# Rnpep, Aminopeptidase B in Mus musculus [Q8VCT3] (entries 1 to 215 of 431)

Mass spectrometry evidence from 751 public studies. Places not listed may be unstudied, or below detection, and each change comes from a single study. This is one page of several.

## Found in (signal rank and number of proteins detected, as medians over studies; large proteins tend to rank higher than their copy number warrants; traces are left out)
  liver endothelial cells | no. 200 of 4100 (1 study)
  spinal cord macrophages | no. 330 of 8400 (1 study)
  preosteoclasts | no. 280 of 5600 (1 study)
  bone marrow inflammatory monocytes | no. 340 of 6700 (1 study)
  lung neutrophils | no. 270 of 4000 (2 studies, 260 to 280)
  Hoxb8-derived neutrophils | no. 280 of 3900 (1 study)
  AML cells | no. 360 of 5600 (1 study)
  small intestine | no. 350 of 5200 (3 studies, 350 to 410)
  MutuDC cells | no. 390 of 6400 (1 study)
  peritoneal macrophages | no. 410 of 6800 (1 study)
  distal colon | no. 410 of 6000 (1 study)
  liver sinusoidal endothelial cells | no. 420 of 6500 (1 study)
  bone marrow neutrophils | no. 320 of 3700 (4 studies, 160 to 780)
  peritoneal exudate cells | no. 390 of 4700 (1 study)
  bone marrow monocytes | no. 380 of 4100 (1 study)
  proximal colon | no. 460 of 5900 (1 study)
  alveolar macrophages | no. 390 of 4000 (1 study)
  cultured microglia | no. 530 of 7000 (1 study)
  synovial fluid | no. 310 of 2000 (1 study)
  osteoclasts | no. 410 of 3400 (1 study)
  microglia | no. 530 of 5600 (10 studies, middle half 450 to 830)
  macrophages | no. 540 of 5500 (2 studies, 510 to 560)
  glomeruli | no. 720 of 9700 (1 study)
  Paneth cells (Mus musculus with Salmonella enterica) | no. 500 of 4600 (1 study)
  Paneth cells | no. 510 of 4600 (1 study)
  jejunum | no. 510 of 4500 (4 studies, 310 to 680)
  hepatoma cells | no. 700 of 8600 (1 study)
  intestinal organoids | no. 520 of 4600 (3 studies, 470 to 620)
  pancreas | no. 540 of 4800 (4 studies, 250 to 990)
  lineage-negative bone marrow cells | no. 510 of 4000 (1 study)
  tear fluid | no. 290 of 1300 (2 studies, 260 to 320)
  J774A.1 cells | no. 620 of 5900 (1 study)
  bEnd.3 cells | no. 590 of 5300 (2 studies, 540 to 640)
  large intestine | no. 730 of 7300 (1 study)
  brain interstitial fluid | no. 190 of 510 (1 study)
  blood progenitor cells | no. 780 of 8300 (1 study)
  E0771 cells | no. 670 of 6000 (1 study)
  intestine | no. 680 of 6000 (4 studies, 350 to 1500)
  ileum | no. 350 of 1600 (3 studies, 290 to 360)
  bone marrow-derived macrophages | no. 530 of 3600 (13 studies, middle half 390 to 660)
  saliva | no. 460 of 2700 (1 study)
  Hoxb8-derived macrophages | no. 640 of 5100 (2 studies, 640 to 650)
  IMG microglial cells | no. 800 of 7700 (2 studies, 740 to 850)
  BV-2 cells | no. 700 of 6000 (5 studies, 550 to 1300)
  immortalized macrophages | no. 540 of 3400 (2 studies, 440 to 630)
  olfactory bulb | no. 560 of 3600 (3 studies, 200 to 2200)
  gonadal adipose tissue | no. 740 of 6400 (1 study)
  B16 cells | no. 700 of 5600 (1 study)
  cecum | no. 620 of 4200 (1 study)
  stomach | no. 840 of 7700 (3 studies, 660 to 1400)
  bronchoalveolar lavage fluid | no. 420 of 1900 (2 studies, 230 to 610)
  small intestine epithelium | no. 640 of 4200 (2 studies, 500 to 790)
  posterior presomitic mesoderm | no. 860 of 7400 (1 study)
  LLC cells | no. 740 of 5500 (1 study)
  BMA3.1A7 cells | no. 750 of 5500 (1 study)
  colon epithelial cells | no. 770 of 5800 (4 studies, 700 to 1700)
  peritoneal mast cells | no. 700 of 4700 (1 study)
  subcutaneous white adipose tissue | no. 800 of 6100 (3 studies, 530 to 920)
  lens fiber cells | no. 490 of 2300 (1 study)
  intestinal juice | no. 200 of 360 (1 study)
  splenic red pulp macrophages | no. 830 of 6400 (1 study)
  thymus | no. 930 of 7800 (3 studies, 580 to 1100)
  spleen | no. 840 of 6300 (12 studies, middle half 670 to 1200)
  blood myeloid cells | no. 830 of 6000 (1 study)
  pancreatic epithelial cells | no. 790 of 5400 (1 study)
  anterior presomitic mesoderm | no. 940 of 7500 (1 study)
  iKras PDAC cells | no. 780 of 5100 (1 study)
  gonadal white adipocytes | no. 950 of 7600 (1 study)
  dentate gyrus granule cell layer | no. 670 of 3700 (1 study)
  seminal vesicle | no. 260 of 560 (1 study)
  Hoxb8 progenitor cells | no. 760 of 4800 (1 study)
  bone marrow-derived macrophages (Mus musculus with Mycobacterium avium) | no. 510 of 2100 (1 study)
  lymph node T cells | no. 940 of 7000 (1 study)
  forebrain | no. 770 of 4700 (2 studies, 760 to 790)
  RAW264.7 cells (Mus musculus with Streptococcus suis) | no. 600 of 2800 (1 study)
  cortical thymic epithelial cells | no. 620 of 2900 (1 study)
  pancreatic islets | no. 870 of 5700 (6 studies, 480 to 1100)
  thoracic aorta | no. 1000 of 7900 (1 study)
  ileum (Mus musculus with Schistosoma mansoni) | no. 380 of 1100 (1 study)
  MIN6 cells | no. 870 of 5600 (2 studies, 360 to 1400)
  somites | no. 1000 of 7500 (1 study)
  lung fibroblasts | no. 980 of 7100 (1 study)
  LM3 cells | no. 890 of 5800 (1 study)
  cytotoxic T cells | no. 950 of 6600 (5 studies, 780 to 1200)
  rectus femoris muscle | no. 620 of 2700 (1 study)
  activated splenocytes | no. 860 of 5000 (1 study)
  diaphragm | no. 960 of 6100 (1 study)
  MH22a cells | no. 990 of 6300 (1 study)
  bone marrow | no. 840 of 4400 (4 studies, 570 to 1300)
  inhibitory forebrain neurons | no. 770 of 3800 (1 study)
  skin fibroblasts | no. 920 of 5400 (1 study)
  submandibular gland | no. 790 of 3900 (1 study)
  colon | no. 740 of 3300 (12 studies, middle half 670 to 940)
  lung | no. 940 of 5400 (20 studies, middle half 780 to 1300)
  epididymal white adipose tissue | no. 900 of 4800 (5 studies, 590 to 1700)
  embryo head | no. 1100 of 7400 (1 study)
  RAW264.7 cells | no. 900 of 4900 (5 studies, 610 to 1700)
  ML-1 cells | no. 1100 of 7000 (1 study)
  cardiac outflow tract | no. 1000 of 6200 (1 study)
  immortalized bone marrow-derived macrophages | no. 870 of 4400 (5 studies, 140 to 1100)
  T cells | no. 1000 of 6100 (3 studies, 980 to 1500)
  prefrontal cortex | no. 990 of 5600 (4 studies, 700 to 1500)
  B16-F10 cells | no. 1100 of 7400 (1 study)
  leukemia stem cells | no. 1000 of 6100 (2 studies, 390 to 1700)
  lung tumor | no. 940 of 5000 (2 studies, 900 to 970)
  bone marrow-derived dendritic cells (Mus musculus with Murine coronavirus) | no. 670 of 2600 (1 study)
  cortico-hippocampal neurons | no. 820 of 3800 (1 study)
  cortical cultures | no. 880 of 4200 (1 study)
  Ba/F3 cells | no. 950 of 4900 (3 studies, 760 to 1300)
  thalamus | no. 980 of 5200 (2 studies, 950 to 1000)
  EpH4 cells | no. 580 of 1800 (1 study)
  colon (Mus musculus with Citrobacter rodentium) | no. 940 of 4700 (1 study)
  pancreatic cancer organoids | no. 980 of 5100 (1 study)
  adipose tissue | no. 1100 of 6500 (1 study)
  dorsal root ganglion macrophages | no. 590 of 1900 (1 study)
  subcutaneous adipose tissue | no. 1100 of 6200 (2 studies, 1000 to 1200)
  ovary | no. 1100 of 6900 (2 studies, 790 to 1500)
  corpus callosum | no. 990 of 5100 (2 studies, 880 to 1100)
  brain endothelial cells | no. 850 of 3700 (6 studies, 240 to 1500)
  Th2 cells | no. 1200 of 7200 (2 studies, 970 to 1400)
  striatum | no. 1000 of 5400 (8 studies, middle half 840 to 1300)
  N9 microglia | no. 1100 of 6300 (1 study)
  bone marrow-derived dendritic cells | no. 760 of 2900 (2 studies, 720 to 810)
  alveolar type 2 cells | no. 880 of 3700 (1 study)
  spleen T cells | no. 830 of 3300 (1 study)
  neocortex | no. 1000 of 5100 (1 study)
  hypothalamus | no. 1000 of 5000 (8 studies, middle half 980 to 1200)
  CD8+ T cells | no. 1200 of 6500 (14 studies, middle half 1000 to 1700)
  cortex | no. 960 of 4200 (3 studies, 500 to 1200)
  visceral adipose tissue | no. 1200 of 6300 (2 studies, 820 to 1500)
  dendritic cells | no. 360 of 560 (1 study)
  induced regulatory T cells | no. 930 of 3800 (1 study)
  neuroblastoma tumor | no. 1400 of 8200 (2 studies, 580 to 2200)
  back skin | no. 910 of 3600 (1 study)
  hepatocellular carcinoma tumor | no. 510 of 1100 (1 study)
  gastric epithelial cells | no. 1000 of 4400 (1 study)
  cortical cultures (Mus musculus with Human alphaherpesvirus 1) | no. 990 of 4100 (1 study)
  hippocampal CA pyramidal cell layer | no. 950 of 3800 (1 study)
  forearm bone | no. 1200 of 6400 (1 study)
  kidney | no. 1100 of 5100 (26 studies, middle half 920 to 1300)
  blastocyst | no. 1000 of 4300 (4 studies, 420 to 1900)
  lung adenocarcinoma cells | no. 1200 of 5500 (1 study)
  C2C12 cells | no. 1200 of 6100 (2 studies, 920 to 1500)
  testis | no. 1100 of 5200 (9 studies, middle half 1000 to 1300)
  brain | no. 1100 of 4400 (46 studies, middle half 930 to 1300)
  kidney glomerulus | no. 1500 of 8800 (1 study)
  γδT17 cells | no. 1200 of 6100 (1 study)
  skin | no. 1200 of 5500 (2 studies, 800 to 1600)
  activated CD4+ T cells | no. 1100 of 4600 (2 studies, 940 to 1200)
  midbrain | no. 1100 of 5100 (1 study)
  cortical astrocytes | no. 1300 of 6500 (1 study)
  cancer-associated fibroblasts | no. 1200 of 5500 (1 study)
  lymph node fibroblastic reticular cells | no. 840 of 2800 (1 study)
  pelvis | no. 1300 of 6100 (1 study)
  hippocampus | no. 1100 of 4300 (40 studies, middle half 780 to 1300)
  intestinal epithelial cells | no. 1400 of 7300 (1 study)
  primary myoblasts | no. 1300 of 6000 (1 study)
  monocytic MDSCs | no. 700 of 1900 (1 study)
  astrocytes | no. 1400 of 6800 (2 studies, 790 to 1900)
  quadriceps muscle | no. 920 of 3100 (3 studies, 570 to 1500)
  mast cells | no. 1300 of 6600 (1 study)
  calvaria | no. 1100 of 4600 (1 study)
  type II pneumocytes | no. 680 of 1600 (1 study)
  glomerulus | no. 1200 of 5100 (4 studies, 1000 to 3400)
  glomerular endothelial cells | no. 1100 of 4000 (1 study)
  right atrium | no. 1300 of 5500 (2 studies, 1100 to 1400)
  spleen B cells | no. 1300 of 5900 (2 studies, 1200 to 1500)
  T-cell blasts | no. 1100 of 4100 (1 study)
  cardiomyocytes | no. 1100 of 3900 (2 studies, 950 to 1200)
  prostate | no. 960 of 3100 (2 studies, 910 to 1000)
  liver | no. 1200 of 4800 (83 studies, middle half 940 to 1400)
  femur | no. 1400 of 6200 (1 study)
  natural killer cells | no. 1200 of 4600 (2 studies, 1000 to 1300)
  colon crypt stem cells | no. 700 of 1600 (1 study)
  calvarial osteoblasts | no. 1200 of 4800 (1 study)
  CD4+ T cells | no. 1400 of 6600 (8 studies, middle half 950 to 1600)
  cerebral cortex | no. 1200 of 4800 (14 studies, middle half 730 to 1500)
  marginal zone B cells | no. 1200 of 4900 (1 study)
  splenic marginal zone B cells | no. 1200 of 4900 (1 study)
  pericytes | no. 1300 of 5000 (1 study)
  round spermatids | no. 1400 of 6100 (2 studies)
  pancreatic cancer cells | no. 1500 of 7100 (1 study)
  ventral tegmental area | no. 1000 of 3200 (1 study)
  left atrium | no. 1300 of 5300 (2 studies)
  cortical GFP-negative cells | no. 1100 of 3900 (2 studies, 830 to 1400)
  aorta | no. 1100 of 4000 (4 studies, 850 to 1300)
  colon epithelium (Mus musculus with Citrobacter rodentium) | no. 1400 of 6300 (1 study)
  activated B cells | no. 1600 of 7800 (2 studies, 1500 to 1700)
  forepaw | no. 1100 of 3500 (1 study)
  cortical neurons (Mus musculus with West Nile virus) | no. 1300 of 4800 (1 study)
  tibialis anterior muscle | no. 820 of 2000 (3 studies, 420 to 1300)
  reprogrammed hepatocytes | no. 1100 of 3800 (1 study)
  brown adipose tissue | no. 1200 of 4300 (11 studies, middle half 1100 to 1500)
  B cells | no. 1500 of 6800 (2 studies, 1400 to 1600)
  forebrain excitatory neurons | no. 1300 of 4700 (1 study)
  sublingual gland | no. 1200 of 3900 (1 study)
  embryonic fibroblasts | no. 1500 of 6400 (22 studies, middle half 1100 to 1700)
  preMegE bone marrow progenitors | no. 1200 of 4200 (1 study)
  kidney tubules | no. 1500 of 6100 (2 studies, 1400 to 1700)
  trachea | no. 700 of 1300 (1 study)
  colon absorptive progenitor cells | no. 790 of 1600 (1 study)
  lacrimal gland | no. 740 of 1500 (1 study)
  colon enterocytes | no. 760 of 1500 (1 study)
  retina | no. 1300 of 4500 (10 studies, middle half 1000 to 1700)
  spinal cord | no. 1100 of 3300 (5 studies, 830 to 1600)
  spinal cord stem cell cultures | no. 1400 of 4900 (1 study)
  peripheral nerve | no. 1100 of 2900 (1 study)
  cardiac endothelial cells | no. 930 of 2100 (1 study)
  embryonic cerebral cortex | no. 1600 of 6200 (2 studies, 1400 to 1700)
  right ventricle | no. 1400 of 4900 (3 studies, 1100 to 1800)
  gastrocnemius muscle | no. 1100 of 3100 (6 studies, 430 to 1900)
  triceps brachii muscle | no. 910 of 2000 (1 study)
  MPC3 cells | no. 1000 of 2500 (1 study)
  aortic arch | no. 840 of 1700 (1 study)
  kidney abscess (Mus musculus with Staphylococcus aureus) | no. 940 of 2100 (1 study)